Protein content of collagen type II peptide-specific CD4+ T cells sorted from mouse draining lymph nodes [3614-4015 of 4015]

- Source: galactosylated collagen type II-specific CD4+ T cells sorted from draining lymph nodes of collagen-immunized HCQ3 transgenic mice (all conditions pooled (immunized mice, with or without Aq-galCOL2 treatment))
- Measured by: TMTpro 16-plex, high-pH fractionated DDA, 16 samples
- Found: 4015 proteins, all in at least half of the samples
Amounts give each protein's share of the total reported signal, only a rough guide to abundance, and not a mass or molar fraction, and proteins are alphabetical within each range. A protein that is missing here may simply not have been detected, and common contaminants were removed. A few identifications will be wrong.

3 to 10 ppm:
gene	protein
2410004B18Rik	UPF0690 protein C1orf52 homolog
A430005L14Rik	UPF0688 protein C1orf174 homolog
Abhd6	Monoacylglycerol lipase ABHD6
Acbd3	Golgi resident protein GCP60
Adam17	Disintegrin and metalloproteinase domain-containing protein 17
Ago1/Ago4	Protein argonaute-1
Agpat1	1-acyl-sn-glycerol-3-phosphate acyltransferase alpha
Aim2	Interferon-inducible protein AIM2
Ampd2	AMP deaminase 2
Ankrd13a	Ankyrin repeat domain-containing protein 13A
Ap4e1	AP-4 complex subunit epsilon-1
Arap1	Arf-GAP with Rho-GAP domain, ANK repeat and PH domain-containing protein 1
Arfgap1	ADP-ribosylation factor GTPase-activating protein 1
Arid1b	AT-rich interactive domain-containing protein 1B
Arl2	ADP-ribosylation factor-like protein 2
Arl6ip4	ADP-ribosylation factor-like protein 6-interacting protein 4
Ascc3	Activating signal cointegrator 1 complex subunit 3
Atp6ap1	V-type proton ATPase subunit S1
Atp6v0a2	V-type proton ATPase 116 kDa subunit a 2
Atxn3	Ataxin-3
Bicra	BRD4-interacting chromatin-remodeling complex-associated protein
Bles03	UPF0696 protein C11orf68 homolog
Bloc1s1	Biogenesis of lysosome-related organelles complex 1 subunit 1
Bnip1	Vesicle transport protein SEC20
Brk1	Protein BRICK1
Brox	BRO1 domain-containing protein BROX
Bsg	Basigin
Bud23	18S rRNA (guanine-N(7))-methyltransferase
Cand2	Cullin-associated NEDD8-dissociated protein 2
Cant1	Soluble calcium-activated nucleotidase 1
Carm1	Histone-arginine methyltransferase CARM1
Cd226	CD226 antigen
Cdca7l	Cell division cycle-associated 7-like protein
Cdk1	Cyclin-dependent kinase 1
Cdk17	Cyclin-dependent kinase 17
Cdk6	Cyclin-dependent kinase 6
Cep120	Centrosomal protein of 120 kDa
Cep41	Centrosomal protein of 41 kDa
Cert1	Ceramide transfer protein
Ckm	Creatine kinase M-type
Clns1a	Methylosome subunit pICln
Clptm1	Putative lipid scramblase CLPTM1
Clptm1l	Lipid scramblase CLPTM1L
Cnst	Consortin
Coasy	Bifunctional coenzyme A synthase
Col1a1	Collagen alpha-1(I) chain
Comtd1	Catechol O-methyltransferase domain-containing protein 1
Coq3	Ubiquinone biosynthesis O-methyltransferase, mitochondrial
Coq9	Ubiquinone biosynthesis protein COQ9, mitochondrial
Cox20	Cytochrome c oxidase assembly protein COX20, mitochondrial
Crk	Adapter molecule crk
Crtc2	CREB-regulated transcription coactivator 2
Dctn5	Dynactin subunit 5
Ddx24	ATP-dependent RNA helicase DDX24
Dennd1b	DENN domain-containing protein 1B
Dhx35	Probable ATP-dependent RNA helicase DHX35
Dnajc21	DnaJ homolog subfamily C member 21
Dph2	2-(3-amino-3-carboxypropyl)histidine synthase subunit 2
Drap1	Dr1-associated corepressor
Echdc1	Ethylmalonyl-CoA decarboxylase
Elf2	E74-like factor 2
Ensa	Alpha-endosulfine
Epc1	Enhancer of polycomb homolog 1
Ercc2	General transcription and DNA repair factor IIH helicase subunit XPD
Exoc1	Exocyst complex component 1
Exoc6	Exocyst complex component 6
Exosc1	Exosome complex component CSL4
Faf1	FAS-associated factor 1
Fam76a	Protein FAM76A
Fanci	Fanconi anemia group I protein homolog
Fbxl20	F-box/LRR-repeat protein 20
Fbxo3	F-box only protein 3
Fbxo4	F-box only protein 4
Fhip2a	FHF complex subunit HOOK interacting protein 2A
Foxred1	FAD-dependent oxidoreductase domain-containing protein 1
Gabpb1	GA-binding protein subunit beta-1
Gdpgp1	GDP-D-glucose phosphorylase 1
Gemin5	Gem-associated protein 5
Gins3	DNA replication complex GINS protein PSF3
Git1	ARF GTPase-activating protein GIT1
Gle1	mRNA export factor GLE1
Gmppb	Mannose-1-phosphate guanylyltransferase catalytic subunit beta
Golga4	Golgin subfamily A member 4
Gpatch8	G patch domain-containing protein 8
Gpr18	N-arachidonyl glycine receptor
Gripap1	GRIP1-associated protein 1
Gtf2h1	General transcription factor IIH subunit 1
H2-L	H-2 class I histocompatibility antigen, L-D alpha chain
H2-Q7/H2-Q9	H-2 class I histocompatibility antigen, Q7 alpha chain
Haus4	HAUS augmin-like complex subunit 4
Hdac3	Histone deacetylase 3
Hdac7	Histone deacetylase 7
Helz	Probable helicase with zinc finger domain
Hira	Protein HIRA
Hlcs	Biotin--protein ligase
Hook3	Protein Hook homolog 3
Hspa13	Heat shock 70 kDa protein 13
Hspbap1	HSPB1-associated protein 1
Ifit3	Interferon-induced protein with tetratricopeptide repeats 3
Igf2r	Cation-independent mannose-6-phosphate receptor
Iigp1	Interferon-inducible GTPase 1
Il2rg	Cytokine receptor common subunit gamma
Inpp5f	Phosphatidylinositide phosphatase SAC2
Itprip	Inositol 1,4,5-trisphosphate receptor-interacting protein
Kdm5a	Lysine-specific demethylase 5A
Kif21b	Kinesin-like protein KIF21B
Lars2	Probable leucine--tRNA ligase, mitochondrial
Lgalsl	Galectin-related protein
Lrrc41	Leucine-rich repeat-containing protein 41
LRWD1	Leucine-rich repeat and WD repeat-containing protein 1
Map3k2	Mitogen-activated protein kinase kinase kinase 2
Mettl1	tRNA (guanine-N(7)-)-methyltransferase
Mfsd5	Molybdate-anion transporter
Mia2	Melanoma inhibitory activity protein 2
Micu2	Calcium uptake protein 2, mitochondrial
Mios	GATOR2 complex protein MIOS
Mlh1	DNA mismatch repair protein Mlh1
Mpi	Mannose-6-phosphate isomerase
Mrpl22	Large ribosomal subunit protein uL22m
Mrpl42	Large ribosomal subunit protein mL42
Mrpl50	Large ribosomal subunit protein mL50
Mrps5	Small ribosomal subunit protein uS5m
Mtco1	Cytochrome c oxidase subunit 1
Mthfr	Methylenetetrahydrofolate reductase (NADPH)
Mtmr6	Phosphatidylinositol-3,5-bisphosphate 3-phosphatase MTMR6
Mtnd4	NADH-ubiquinone oxidoreductase chain 4
Naprt	Nicotinate phosphoribosyltransferase
Nars2	Asparaginyl-tRNA synthetase
Ncapg2	Condensin-2 complex subunit G2
Ndc1	Nucleoporin NDC1
Ndufa6	NADH dehydrogenase [ubiquinone] 1 alpha subcomplex subunit 6
Ndufaf2	NADH dehydrogenase [ubiquinone] 1 alpha subcomplex assembly factor 2
Nelfe	Negative elongation factor E
Nhlrc3	NHL repeat-containing protein 3
Nle1	Notchless protein homolog 1
Nln	Neurolysin, mitochondrial
Nol12	Nucleolar protein 12
Nol8	Nucleolar protein 8
Nom1	Nucleolar MIF4G domain-containing protein 1
Npc1	NPC intracellular cholesterol transporter 1
Nrde2	Nuclear exosome regulator NRDE2
Nsa2	Ribosome biogenesis protein NSA2 homolog
Nsrp1	Nuclear speckle splicing regulatory protein 1
Nudt9	ADP-ribose pyrophosphatase, mitochondrial
Ogfod1	Prolyl 3-hydroxylase OGFOD1
Orc4	Origin recognition complex subunit 4
Osbpl5	Oxysterol-binding protein-related protein 5
Pag1	Phosphoprotein associated with glycosphingolipid-enriched microdomains 1
Parn	Poly(A)-specific ribonuclease PARN
Paxip1	PAX-interacting protein 1
Pcyox1	Prenylcysteine oxidase 1
Pcyt2	Ethanolamine-phosphate cytidylyltransferase
Pdcl3	Phosducin-like protein 3
Pde6d	Retinal rod rhodopsin-sensitive cGMP 3',5'-cyclic phosphodiesterase subunit delta
Pfn2	Profilin-2
Pgap1	GPI inositol-deacylase
Pgm2l1	Glucose 1,6-bisphosphate synthase
Phrf1	PHD and RING finger domain-containing protein 1
Pi4ka	Phosphatidylinositol 4-kinase alpha
Pias1	E3 SUMO-protein ligase PIAS1
Pitpnb	Phosphatidylinositol transfer protein beta isoform
Pole3	DNA polymerase epsilon subunit 3
Polr1e	DNA-directed RNA polymerase I subunit RPA49
Polr1g	DNA-directed RNA polymerase I subunit RPA34
Polr2d	DNA-directed RNA polymerase II subunit RPB4
Polr2m	Polymerase (RNA) II (DNA directed) polypeptide M
Polr3a	DNA-directed RNA polymerase
Ppfia1	Ppfia1 protein
Ppp1r8	Nuclear inhibitor of protein phosphatase 1
Ppp4r1	Serine/threonine-protein phosphatase 4 regulatory subunit 1
Prkrip1	PRKR-interacting protein 1
Prpf18	Pre-mRNA-splicing factor 18
Ptpn12	Tyrosine-protein phosphatase non-receptor type 12
Ptpn18	Tyrosine-protein phosphatase non-receptor type 18
Ptpra	Receptor-type tyrosine-protein phosphatase alpha
Ptpre	Receptor-type tyrosine-protein phosphatase epsilon
Pus3	tRNA pseudouridine(38/39) synthase
Pus7	Pseudouridylate synthase 7 homolog
Pusl1	tRNA pseudouridine synthase-like 1
Pxk	PX domain-containing protein kinase-like protein
Rab24	Ras-related protein Rab-24
Rab3gap1	Rab3 GTPase-activating protein catalytic subunit
Rabif	Guanine nucleotide exchange factor MSS4
Rap2c	Ras-related protein Rap-2c
Rbl2	Retinoblastoma-like protein 2
Rbm19	Probable RNA-binding protein 19
Rbm45	RNA-binding protein 45
Rchy1	RING finger and CHY zinc finger domain-containing protein 1
Rfxap	Regulatory factor X-associated protein
Rheb	GTP-binding protein Rheb
Rida	2-iminobutanoate/2-iminopropanoate deaminase
Rnasel	2-5A-dependent ribonuclease
Rpf1	Ribosome production factor 1
Rprd1a	Regulation of nuclear pre-mRNA domain-containing protein 1A
Rrm2	Ribonucleoside-diphosphate reductase subunit M2
Rsbn1l	Round spermatid basic protein 1-like
Rsrc1	Serine/Arginine-related protein 53
Sdcbp	Syntenin-1
Sdf2	Stromal cell-derived factor 2
Sec61g	Protein transport protein Sec61 subunit gamma
Secisbp2l	Selenocysteine insertion sequence-binding protein 2-like
Selenok	Selenoprotein K
Senp3	Sentrin-specific protease 3
Shc1	SHC-transforming protein 1
Sirt2	NAD-dependent protein deacetylase sirtuin-2
Slain2	SLAIN motif-containing protein 2
Slc1a5	Neutral amino acid transporter B(0)
Slc25a51	Mitochondrial nicotinamide adenine dinucleotide transporter SLC25A51
Slc7a5	Large neutral amino acids transporter small subunit 1
Smg1	Serine/threonine-protein kinase SMG1
Smg8	Nonsense-mediated mRNA decay factor SMG8
Smn1	Survival motor neuron protein
Snapin	SNARE-associated protein Snapin
Snrk	SNF-related serine/threonine-protein kinase
Sntb2	Beta-2-syntrophin
Spart	Spartin
Sphk2	Sphingosine kinase 2
Spty2d1	Protein SPT2 homolog
Sqstm1	Sequestosome-1
Srfbp1	Serum response factor-binding protein 1
Stard5	StAR-related lipid transfer protein 5
Stk11ip	Serine/threonine-protein kinase 11-interacting protein
Stk38l	Serine/threonine-protein kinase 38-like
Stub1	E3 ubiquitin-protein ligase CHIP
Surf1	Surfeit locus protein 1
Surf2	Surfeit locus protein 2
Swap70	Switch-associated protein 70
Tacc1	Transforming acidic coiled-coil-containing protein 1
Tada1	Transcriptional adapter 1
Tbk1	Serine/threonine-protein kinase TBK1
Tefm	Transcription elongation factor, mitochondrial
Terf1	Telomeric repeat-binding factor 1
Thbs1	Thrombospondin-1
Timm50	Mitochondrial import inner membrane translocase subunit TIM50
Tk2	Thymidine kinase 2, mitochondrial
Tmem106b	Transmembrane protein 106B
Tomm6	Mitochondrial import receptor subunit TOM6 homolog
Tor3a	Torsin-3A
Tpk1	Thiamine pyrophosphokinase 1
Traf3ip2	E3 ubiquitin ligase TRAF3IP2
Trim24	Transcription intermediary factor 1-alpha
Trim65	E3 ubiquitin-protein ligase TRIM65
Trip4	Activating signal cointegrator 1
Ttc4	Tetratricopeptide repeat protein 4
Tubb2b/Tubb2a	Tubulin beta-2B chain
Txlng	Gamma-taxilin
Ubac2	Ubiquitin-associated domain-containing protein 2
Ubap2	Ubiquitin-associated protein 2
Ube3c	Ubiquitin-protein ligase E3C
Ubfd1	Ubiquitin domain-containing protein UBFD1
Ubl7	Ubiquitin-like protein 7
Uhrf1	E3 ubiquitin-protein ligase UHRF1
Usp10	Ubiquitin carboxyl-terminal hydrolase 10
Vps28	Vacuolar protein sorting-associated protein 28 homolog
Wdr48	WD repeat-containing protein 48
Wdr55	WD repeat-containing protein 55
Wdr6	tRNA (34-2'-O)-methyltransferase regulator WDR6
Wdr74	WD repeat-containing protein 74
Xaf1	XIAP-associated factor 1
Xrcc1	DNA repair protein XRCC1
Yod1	Ubiquitin thioesterase OTU1
Zcchc17	Zinc finger CCHC domain-containing protein 17
Zfand1	AN1-type zinc finger protein 1
Zfc3h1	Zinc finger, C3H1-type containing
Zfp41	Zinc finger protein 41
Zftraf1	Zinc finger TRAF-type-containing protein 1
Znf592	Zinc finger protein 592

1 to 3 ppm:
gene	name
Abhd17c	Alpha/beta hydrolase domain-containing protein 17C
Aida	Axin interactor, dorsalization-associated protein
Alg1	Chitobiosyldiphosphodolichol beta-mannosyltransferase
Alkbh3	Alpha-ketoglutarate-dependent dioxygenase alkB homolog 3
Arhgap17	Rho GTPase-activating protein 17
Arhgap26	Rho GTPase-activating protein 26
Bcat1	Branched-chain-amino-acid aminotransferase, cytosolic
Bckdha	2-oxoisovalerate dehydrogenase subunit alpha, mitochondrial
Ccdc51	Mitochondrial potassium channel
Cd84	SLAM family member 5
Cdk7/Dclk3	Cyclin-dependent kinase 7
Cdkal1	Threonylcarbamoyladenosine tRNA methylthiotransferase
Cep63	Centrosomal protein of 63 kDa
Cep97	Centrosomal protein of 97 kDa
Cradd	Death domain-containing protein CRADD
Cwf19l2	CWF19-like protein 2
Cyb5r1	NADH-cytochrome b5 reductase 1
Dapp1	Dual adapter for phosphotyrosine and 3-phosphotyrosine and 3-phosphoinositide
Ddx49	Probable ATP-dependent RNA helicase DDX49
Dpp8	Dipeptidyl peptidase 8
Ears2	Nondiscriminating glutamyl-tRNA synthetase EARS2, mitochondrial
Eef1akmt1	EEF1A lysine methyltransferase 1
Eeig1	Early estrogen-induced gene 1 protein
Eif4enif1	Eukaryotic translation initiation factor 4E transporter
Ep300	Histone acetyltransferase p300
Etnk1	Ethanolamine kinase 1
Fam169b	Protein FAM169B
Gbp5	Guanylate-binding protein 5
Ggact	Gamma-glutamylaminecyclotransferase
Gigyf1	GRB10-interacting GYF protein 1
Gon7	EKC/KEOPS complex subunit GON7
Gorasp2	Golgi reassembly-stacking protein 2
Gzmb/Klkb1	Granzyme B(G,H)
Hdac4	Histone deacetylase 4
Htt	Huntingtin
Icam1	Intercellular adhesion molecule 1
Ifit1bl1	Interferon induced protein with tetratricpeptide repeats 1B like 1
Ifrd1	Interferon-related developmental regulator 1
Ighd	Ig delta chain C region secreted form
Ighmbp2	DNA-binding protein SMUBP-2
Imp3	U3 small nucleolar ribonucleoprotein protein IMP3
Irgm2	Immunity-related GTPase family M protein 2
Kif4	Chromosome-associated kinesin KIF4
Kpna2	Importin subunit alpha-1
Lztfl1	Leucine zipper transcription factor-like protein 1
Marchf5	E3 ubiquitin-protein ligase MARCHF5
Med12	Mediator of RNA polymerase II transcription subunit 12
Mettl13	eEF1A lysine and N-terminal methyltransferase
Micu1	Calcium uptake protein 1, mitochondrial
Mkln1	Muskelin
Mkrn1	E3 ubiquitin-protein ligase makorin-1
Mphosph10	U3 small nucleolar ribonucleoprotein protein MPP10
Mroh1	Maestro heat-like repeat-containing protein family member 1
Msl1	Male-specific lethal 1 homolog
Nek9	Serine/threonine-protein kinase Nek9
Nol9	Polynucleotide 5'-hydroxyl-kinase NOL9
Nsmce3	Non-structural maintenance of chromosomes element 3 homolog
Nufip2	FMR1-interacting protein NUFIP2
Osbpl11	Oxysterol-binding protein-related protein 11
Otud6b	Deubiquitinase OTUD6B
Pan3	PAN2-PAN3 deadenylation complex subunit Pan3
Parg	Poly(ADP-ribose) glycohydrolase
Pcf11	Pre-mRNA cleavage complex 2 protein Pcf11
Prag1	Inactive tyrosine-protein kinase PRAG1
Prorp	Mitochondrial ribonuclease P catalytic subunit
Prpf39	Pre-mRNA-processing factor 39
Prxl2a	Peroxiredoxin-like 2A
Q8BGC1	UPF0489 protein C5orf22 homolog
Retreg3	Reticulophagy regulator 3
Ric8a	Chaperone Ric-8A
Riok1	Serine/threonine-protein kinase RIO1
Rnf31	E3 ubiquitin-protein ligase RNF31
Rps6ka1/Rps6ka2	Ribosomal protein S6 kinase alpha-1
Sdad1	Protein SDA1 homolog
Sema4a	Semaphorin-4A
Sik3	Serine/threonine-protein kinase SIK3
Sin3b	Paired amphipathic helix protein Sin3b
Sirt1	NAD-dependent protein deacetylase sirtuin-1
Sit1	Signaling threshold-regulating transmembrane adapter 1
Slamf6	SLAM family member 6
Slc25a40	Mitochondrial glutathione transporter SLC25A40
Slc30a7	Zinc transporter 7
Slx9	Ribosome biogenesis protein SLX9 homolog
Snip1	Smad nuclear-interacting protein 1
Spg7	Mitochondrial inner membrane m-AAA protease component paraplegin
Spryd7	SPRY domain-containing protein 7
Srgn	Serglycin
Strn4	Striatin-4
Syap1	Synapse-associated protein 1
Taf1	Transcription initiation factor TFIID subunit 1
Taf6l	TAF6-like RNA polymerase II p300/CBP-associated factor-associated factor 65 kDa subunit 6L
Tdrp	Testis development-related protein
Top3b	DNA topoisomerase 3-beta-1
Tor2a	Torsin-2A
Trappc10	Trafficking protein particle complex subunit 10
Triobp	TRIO and F-actin-binding protein
Tubgcp3	Gamma-tubulin complex component 3
Txn2	Thioredoxin, mitochondrial
Ube2g2	Ubiquitin-conjugating enzyme E2 G2
Urb2	URB2 ribosome biogenesis 2 homolog (S. cerevisiae)
Utp25	U3 small nucleolar RNA-associated protein 25 homolog
Vps51	Vacuolar protein sorting-associated protein 51 homolog
Yju2	Splicing factor YJU2
Zbtb1	Zinc finger and BTB domain-containing protein 1
Zfp407	Zinc finger protein 407
Zfp62	Zinc finger protein 62
Zmym3	Zinc finger MYM-type protein 3

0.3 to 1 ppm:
symbol	protein
Acss2	Acetyl-coenzyme A synthetase, cytoplasmic
Bckdhb	2-oxoisovalerate dehydrogenase subunit beta, mitochondrial
Bmp2k	BMP-2-inducible protein kinase
Ccdc43	Coiled-coil domain-containing protein 43
Chd1l	Chromodomain-helicase-DNA-binding protein 1-like
Csnk1d	Casein kinase I isoform delta
Ddx60	DExD/H box helicase 60
Ints2	Integrator complex subunit 2
Kcmf1	E3 ubiquitin-protein ligase KCMF1
Lancl2	LanC-like protein 2
Larp4	La-related protein 4
Mapk9	Mitogen-activated protein kinase 9
Mtmr1	Phosphatidylinositol-3-phosphate phosphatase MTMR1
Odf2	Outer dense fiber protein 2
Parp2	Poly [ADP-ribose] polymerase 2
Ppp1r21	Protein phosphatase 1 regulatory subunit 21
Rpp25l	Ribonuclease P protein subunit p25-like protein
Rwdd1	RWD domain-containing protein 1
Slc25a22	Mitochondrial glutamate carrier 1
Slc29a3	Equilibrative nucleoside transporter 3
Stim2	Stromal interaction molecule 2
Taf10	Transcription initiation factor TFIID subunit 10
Tmub1	Transmembrane and ubiquitin-like domain-containing protein 1
Trappc11	Trafficking protein particle complex subunit 11
Ypel5	Protein yippee-like 5
Zyg11b	Protein zyg-11 homolog B

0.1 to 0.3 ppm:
gene	protein
Dhx34	Probable ATP-dependent RNA helicase DHX34
Tbck	TBC domain-containing protein kinase-like protein